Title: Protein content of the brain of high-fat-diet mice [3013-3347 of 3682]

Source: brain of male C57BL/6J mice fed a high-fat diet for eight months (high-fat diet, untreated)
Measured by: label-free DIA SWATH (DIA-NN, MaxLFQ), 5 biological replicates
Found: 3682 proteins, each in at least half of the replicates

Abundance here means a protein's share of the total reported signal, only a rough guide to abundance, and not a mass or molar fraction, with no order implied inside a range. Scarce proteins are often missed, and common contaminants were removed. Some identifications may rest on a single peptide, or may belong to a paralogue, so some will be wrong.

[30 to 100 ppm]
sn-1-specific diacylglycerol lipase ABHD11 (Abhd11); Acyl-coenzyme A thioesterase 2, mitochondrial (Acot2); Arf-GAP with dual PH domain-containing protein 2 (Adap2); Axin interactor, dorsalization-associated protein (Aida); ADP-ribosylation factor GTPase-activating protein 2 (Arfgap2); Brefeldin A-inhibited guanine nucleotide-exchange protein 2 (Arfgef2); Calcium-transporting ATPase type 2C member 1 (Atp2c1); V-type proton ATPase subunit S1 (Atp6ap1); Histone-arginine methyltransferase CARM1 (Carm1); Coiled-coil and C2 domain-containing protein 1A (Cc2d1a); Coiled-coil domain-containing protein 92 (Ccdc92); Copper chaperone for superoxide dismutase (Ccs); Cyclin-dependent kinase 17 (Cdk17); Cyclin-dependent kinase 18 (Cdk18); Anamorsin (Ciapin1); COMM domain-containing protein 3 (Commd3); Quinone oxidoreductase-like protein 2 (Cryzl2); Nucleolar RNA helicase 2 (Ddx21); DIS3-like exonuclease 2 (Dis3l2); Double zinc ribbon and ankyrin repeat-containing protein 1 (Dzank1); Ephrin type-B receptor 2 (Ephb2); Enhancer of rudimentary homolog (Erh); 40-kDa huntingtin-associated protein (F8a1); F-box only protein 42 (Fbxo42); Protein flightless-1 homolog (Flii); Filamin-A (Flna); Formin-binding protein 1 (Fnbp1); Golgi reassembly-stacking protein 2 (Gorasp2).
E3 ubiquitin-protein ligase HECW2 (Hecw2); Histamine N-methyltransferase (Hnmt); Serine protease HTRA1 (Htra1); Iron-sulfur cluster assembly factor IBA57, mitochondrial (Iba57); Intraflagellar transport protein 22 homolog (Ift22); IgLON family member 5 (Iglon5); Immunoglobulin-like domain-containing receptor 2 (Ildr2); Interactor protein for cytohesin exchange factors 1 (Ipcef1); Jupiter microtubule associated homolog 1 (Jpt1); Phospholysine phosphohistidine inorganic pyrophosphate phosphatase (Lhpp); Serine/threonine-protein kinase LMTK3 (Lmtk3); Putative RNA-binding protein Luc7-like 1 (Luc7l); Methyltransferase-like 26 (Mettl26); Malectin (Mlec); Large ribosomal subunit protein uL14m (Mrpl14); Myosin regulatory light polypeptide 9 (Myl9); N-alpha-acetyltransferase 10 (Naa10); Neuroligin 4-like (Nlgn4l); Nucleolar protein 58 (Nop58); Nuclear pore glycoprotein p62 (Nup62); Nuclear pore complex protein Nup93 (Nup93); Alpha-parvin (Parva); Pyridoxal-dependent decarboxylase domain-containing protein 1 (Pdxdc1); PiggyBac transposable element-derived protein 5 (Pgbd5); Membrane-associated phosphatidylinositol transfer protein 3 (Pitpnm3); Plexin-B2 (Plxnb2); Podocalyxin-like protein 2 (Podxl2); Peptidyl-prolyl cis-trans isomerase H (Ppih).
Serine/threonine-protein phosphatase 2A 55 kDa regulatory subunit B delta isoform (Ppp2r2d); Protein PRRC2C (Prrc2c); Regulator of microtubule dynamics protein 1 (Rmdn1); RING finger protein 214 (Rnf214); Large ribosomal subunit protein eL32 (Rpl32); Large ribosomal subunit protein eL39 (Rpl39); Antithrombin-III (Serpinc1); Splicing factor 3A subunit 1 (Sf3a1); Sodium- and chloride-dependent glycine transporter 1 (Slc6a9); SLIT and NTRK-like protein 5 (Slitrk5); WD40 repeat-containing protein SMU1 (Smu1); Sortilin-related receptor (Sorl1); Syntaxin-8 (Stx8); SURP and G-patch domain-containing protein 2 (Sugp2); Triokinase/FMN cyclase (Tkfc); Trophoblast glycoprotein (Tpbg); Tetratricopeptide repeat protein 9B (Ttc9b); Twinkle mtDNA helicase (Twnk); E3 UFM1-protein ligase 1 (Ufl1); Vascular cell adhesion protein 1 (Vcam1); Vacuolar protein sorting-associated protein 33A (Vps33a); WD repeat-containing protein 44 (Wdr44).

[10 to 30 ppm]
Alpha/beta hydrolase domain-containing protein 17B (Abhd17b); Lysosomal acid phosphatase (Acp2); Acetyl-coenzyme A synthetase 2-like, mitochondrial (Acss1); Adenylate cyclase type 3 (Adcy3); Adhesion G protein-coupled receptor L2 (Adgrl2); Protein argonaute-2 (Ago2); 1-acyl-sn-glycerol-3-phosphate acyltransferase delta (Agpat4); Aldo-keto reductase family 1 member D1 (Akr1d1); Fructose-bisphosphate aldolase B (Aldob).
Aminomethyltransferase, mitochondrial (Amt); Ankyrin repeat domain-containing protein 13D (Ankrd13d); Anoctamin-10 (Ano10); AP-3 complex subunit beta-1 (Ap3b1); Adipocyte plasma membrane-associated protein (Apmap); MICOS complex subunit Mic27 (Apool); Rho GTPase-activating protein 5 (Arhgap5); E3 ubiquitin-protein ligase ARIH1 (Arih1); ADP-ribosylation factor-like protein 6 (Arl6).
Actin-related protein 2/3 complex subunit 1B (Arpc1b); Arsenite methyltransferase (As3mt); Aspartate beta-hydroxylase domain-containing protein 2 (Asphd2); Autophagy protein 5 (Atg5); Potassium-transporting ATPase alpha chain 2 (Atp12a); BRISC and BRCA1-A complex member 1 (Babam1); BRISC and BRCA1-A complex member 2 (Babam2); Pre-mRNA-splicing factor SPF27 (Bcas2); Branched-chain-amino-acid aminotransferase, mitochondrial (Bcat2).
Bcl-2-associated transcription factor 1 (Bclaf1); Bcl-2-related ovarian killer protein (Bok); BLOC-1-related complex subunit 7 (Borcs7); Calcium/calmodulin-dependent protein kinase II inhibitor 1 (Camk2n1); Calmodulin-regulated spectrin-associated protein 1 (Camsap1); F-actin-uncapping protein LRRC16A (Carmil1); Caveolae-associated protein 1 (Cavin1); Chromobox protein homolog 5 (Cbx5); Coiled-coil domain-containing protein 136 (Ccdc136).
PAT complex subunit CCDC47 (Ccdc47); Cholecystokinin (Cck); CUGBP Elav-like family member 1 (Celf1); Pyrethroid hydrolase Ces2e (Ces2e); Cilia- and flagella-associated protein 36 (Cfap36); Chromodomain-helicase-DNA-binding protein 4 (Chd4); Charged multivesicular body protein 6 (Chmp6); Muscarinic acetylcholine receptor M1 (Chrm1); H(+)/Cl(-) exchange transporter 4 (Clcn4).
Calmin (Clmn); COMM domain-containing protein 9 (Commd9); Coatomer subunit epsilon (Cope); Atypical kinase COQ8A, mitochondrial (Coq8a); Carnitine O-palmitoyltransferase 1, liver isoform (Cpt1a); Protein CREG1 (Creg1); Cold shock domain-containing protein C2 (Csdc2); CTP synthase 2 (Ctps2); Lysosomal protective protein (Ctsa).
Cytochrome b5 type B (Cyb5b); Cytohesin-1 (Cyth1); Dystroglycan 1 (Dag1); Small ribosomal subunit protein mS29 (Dap3); DCN1-like protein 4 (Dcun1d4); Phospholipase DDHD1 (Ddhd1); Trans-1,2-dihydrobenzene-1,2-diol dehydrogenase (Dhdh); Dehydrogenase/reductase SDR family member 7B (Dhrs7b); Protein diaphanous homolog 1 (Diaph1).
H/ACA ribonucleoprotein complex subunit DKC1 (Dkc1); Dystrophin (Dmd); Dystrophia myotonica WD repeat-containing protein (Dmwd); DnaJ homolog subfamily A member 4 (Dnaja4); DnaJ homolog subfamily B member 4 (Dnajb4); Dolichol-phosphate mannosyltransferase subunit 1 (Dpm1); Dipeptidyl peptidase 9 (Dpp9); Elongation factor-like GTPase 1 (Efl1); Protein EFR3 homolog A (Efr3a).
EH domain-binding protein 1 (Ehbp1); Eukaryotic translation initiation factor 1 (Eif1); ER membrane protein complex subunit 2 (Emc2); Endoplasmic reticulum membrane protein complex subunit 7 (Emc7); Epidermal growth factor receptor substrate 15 (Eps15); ERO1-like protein alpha (Ero1a); Exocyst complex component 6B (Exoc6b); Fatty acid-binding protein, liver (Fabp1); Fatty acid-binding protein, adipocyte (Fabp4).
Protein lifeguard 2 (Faim2); Protein FAM131B (Fam131b); F-box only protein 6 (Fbxo6); NADPH:adrenodoxin oxidoreductase, mitochondrial (Fdxr); Filamin-B (Flnb); Formin-like protein 1 (Fmnl1); Formin-binding protein 1-like (Fnbp1l); Protein farnesyltransferase subunit beta (Fntb); Tyrosine-protein kinase Fyn (Fyn).
Gamma-aminobutyric acid receptor subunit alpha-2 (Gabra2); GTPase-activating Rap/Ran-GAP domain-like protein 3 (Garnl3); Transcriptional repressor p66-beta (Gatad2b); Non-lysosomal glucosylceramidase (Gba2); 2-amino-3-ketobutyrate coenzyme A ligase, mitochondrial (Gcat); ADP-ribosylation factor-binding protein GGA1 (Gga1); Glycine N-acyltransferase (Glyat); Cytokine-like nuclear factor N-PAC (Glyr1); GMP reductase 2 (Gmpr2).
N-acetylglucosamine-6-sulfatase (Gns); G-protein-signaling modulator 2 (Gpsm2); Glutamate receptor 4 (Gria4); Metabotropic glutamate receptor 8 (Grm8); GSK3B-interacting protein (Gskip); Glutathione S-transferase Mu 6 (Gstm6); Histone H2A type 2-B (H2ac21); Potassium/sodium hyperpolarization-activated cyclic nucleotide-gated channel 1 (Hcn1); Histone deacetylase 2 (Hdac2).
5'-deoxynucleotidase HDDC2 (Hddc2); Homogentisate 1,2-dioxygenase (Hgd); Hydroxysteroid dehydrogenase-like protein 2 (Hsdl2); Heat shock 70 kDa protein 1B (Hspa1b); Immunoglobulin-binding protein 1 (Igbp1); Igh-3; Ighg1; Importin-4 (Ipo4); IQ motif and SEC7 domain-containing protein 3 (Iqsec3).
Kv channel-interacting protein 4 (Kcnip4); Inward rectifier potassium channel 4 (Kcnj4); Kinectin (Ktn1); Lysosome-associated membrane glycoprotein 1 (Lamp1); Probable leucine--tRNA ligase, mitochondrial (Lars2); LETM1 domain-containing protein 1 (Letmd1); Leucine-rich repeat transmembrane neuronal protein 1 (Lrrtm1); Leucine-rich repeat transmembrane neuronal protein 4 (Lrrtm4); U6 snRNA-associated Sm-like protein LSm6 (Lsm6).
Leucine zipper protein 1 (Luzp1); Lysophospholipase-like protein 1 (Lyplal1); LysM and putative peptidoglycan-binding domain-containing protein 2 (Lysmd2); Leucine zipper transcription factor-like protein 1 (Lztfl1); Membrane-associated guanylate kinase, WW and PDZ domain-containing protein 1 (Magi1); Dual specificity mitogen-activated protein kinase kinase 7 (Map2k7); Mitogen-activated protein kinase kinase kinase 5 (Map3k5); Mitogen-activated protein kinase 8 (Mapk8); Malonyl-CoA-acyl carrier protein transacylase, mitochondrial (Mcat).
Microsomal glutathione S-transferase 1 (Mgst1); Calcium uptake protein 1, mitochondrial (Micu1); Multiple inositol polyphosphate phosphatase 1 (Minpp1); Membrane protein MLC1 (Mlc1); Malonyl-CoA decarboxylase, mitochondrial (Mlycd); Large ribosomal subunit protein bL17m (Mrpl17); Large ribosomal subunit protein uL18m (Mrpl18); Large ribosomal subunit protein mL62 (Mrpl58); Small ribosomal subunit protein mS40 (Mrps18b).
Small ribosomal subunit protein mS35 (Mrps35); Metallothionein-2 (Mt2); Phosphatidylinositol-3-phosphate phosphatase MTMR7 (Mtmr7); Multivesicular body subunit 12B (Mvb12b); Myosin-binding protein C, fast-type (Mybpc2); Alpha-N-acetylgalactosaminidase (Naga); BOS complex subunit NCLN (Ncln); Protein arginine methyltransferase NDUFAF7, mitochondrial (Ndufaf7); Serine/threonine-protein kinase Nek7 (Nek7).
Nuclear receptor-binding protein (Nrbp1); Cytosolic purine 5'-nucleotidase (Nt5c2); NT-3 growth factor receptor (Ntrk3); Deubiquitinase OTUD6B (Otud6b); 4'-phosphopantetheine phosphatase (Pank4); Pterin-4-alpha-carbinolamine dehydratase (Pcbd1); Purkinje cell protein 4-like protein 1 (Pcp4l1); Neuroendocrine convertase 2 (Pcsk2); 3',5'-cyclic-AMP phosphodiesterase 4D (Pde4d).
PDZ and LIM domain protein 5 (Pdlim5); PDZ domain-containing protein 8 (Pdzd8); GPI-anchor transamidase (Pigk); 1-phosphatidylinositol 4,5-bisphosphate phosphodiesterase gamma-1 (Plcg1); Protein phosphatase 1B (Ppm1b); Protein phosphatase 1G (Ppm1g); Protoporphyrinogen oxidase (Ppox); Protein phosphatase 1 regulatory subunit 14A (Ppp1r14a); Serine/threonine-protein phosphatase 2A 55 kDa regulatory subunit B gamma isoform (Ppp2r2c).
Serine/threonine-protein phosphatase 4 regulatory subunit 4 (Ppp4r4); 5'-AMP-activated protein kinase catalytic subunit alpha-1 (Prkaa1); Major prion protein (Prnp); Proteasome assembly chaperone 1 (Psmg1); Receptor-type tyrosine-protein phosphatase gamma (Ptprg); Receptor-type tyrosine-protein phosphatase eta (Ptprj); Ras-related protein Rab-22A (Rab22a); Ras-related protein Rab-27B (Rab27b); Ras-related protein Rab-31 (Rab31).
Ral GTPase-activating protein subunit alpha-1 (Ralgapa1); RNA-binding Raly-like protein (Ralyl); Ran-binding protein 6 (Ranbp6); Ras-related protein Rap-2c (Rap2c); Ras GTPase-activating protein 3 (Rasa3); RNA-binding protein 8A (Rbm8a); Rabenosyn-5 (Rbsn); Receptor expression-enhancing protein 5 (Reep5); Raftlin-2 (Rftn2).
Rho family-interacting cell polarization regulator 1 (Ripor1); GTP-binding protein Rit2 (Rit2); RNA-binding protein with serine-rich domain 1 (Rnps1); Roundabout homolog 2 (Robo2); Large ribosomal subunit protein eL19 (Rpl19); Ubiquitin-ribosomal protein eS31 fusion protein (Rps27a); Ribosomal protein S6 kinase alpha-5 (Rps6ka5); Protein S100-A11 (S100a11); N-terminal kinase-like protein (Scyl1).
Signal peptidase complex catalytic subunit SEC11A (Sec11a); Nucleoporin SEH1 (Seh1l); Protein sel-1 homolog 2 (Sel1l2); SH2B adapter protein 1 (Sh2b1); Protein shisa-9 (Shisa9); Solute carrier family 22 member 23 (Slc22a23); Brain mitochondrial carrier protein 1 (Slc25a14); Mitochondrial carnitine/acylcarnitine carrier protein (Slc25a20); Sodium-dependent proline transporter (Slc6a7).
Slc9a3r2; Sarcolemmal membrane-associated protein (Slmap); Guanine nucleotide exchange protein SMCR8 (Smcr8); U1 small nuclear ribonucleoprotein C (Snrpc); Beta-1-syntrophin (Sntb1); Beta-2-syntrophin (Sntb2); Sorting nexin-15 (Snx15); Protein SON (Son); Signal recognition particle subunit SRP54 (Srp54).
Signal recognition particle subunit SRP68 (Srp68); Serine/arginine-rich splicing factor 4 (Srsf4); Serine/threonine-protein kinase STK11 (Stk11); Serine/threonine-protein kinase 38-like (Stk38l); Spermatid perinuclear RNA-binding protein (Strbp); Sulfotransferase 2A8 (Sult2a8); Sushi domain-containing protein 2 (Susd2); Seminal vesicle secretory protein 5 (Svs5); Synapse-associated protein 1 (Syap1).
Serine/threonine-protein kinase TAO2 (Taok2); TBC1 domain family member 15 (Tbc1d15); Transcription elongation regulator 1 (Tcerg1); Teneurin-1 (Tenm1); Transmembrane protein 132A (Tmem132a); Transportin-2 (Tnpo2); Mitochondrial import receptor subunit TOM20 homolog (Tomm20); Nucleoprotein TPR (Tpr); Trafficking protein particle complex subunit 12 (Trappc12).
Trafficking protein particle complex subunit 14 (Trappc14); E3 ubiquitin-protein ligase TRIM32 (Trim32); Transient receptor potential cation channel subfamily V member 2 (Trpv2); Hamartin (Tsc1); Elongation factor Ts, mitochondrial (Tsfm); Thiosulfate sulfurtransferase/rhodanese-like domain-containing protein 3 (Tstd3); Tetratricopeptide repeat protein 38 (Ttc38); Gamma-tubulin complex component 2 (Tubgcp2); Splicing factor U2AF 35 kDa subunit (U2af1).
Ubiquitin-like modifier-activating enzyme 6 (Uba6); NEDD8-conjugating enzyme UBE2F (Ube2f); Ubiquitin-conjugating enzyme E2 Q1 (Ube2q1); Ubiquitin-conjugating enzyme E2 Z (Ube2z); UDP-glucuronosyltransferase 2A1 (Ugt2a1); Regulator of nonsense transcripts 2 (Upf2); Urocanate hydratase (Uroc1); Ubiquitin carboxyl-terminal hydrolase 46 (Usp46); WD repeat and FYVE domain-containing protein 3 (Wdfy3).
WD repeat-containing protein 26 (Wdr26); WD repeat-containing protein 41 (Wdr41); WD repeat-containing protein 82 (Wdr82); WD repeat-containing protein 91 (Wdr91); Tyrosine--tRNA ligase, mitochondrial (Yars2).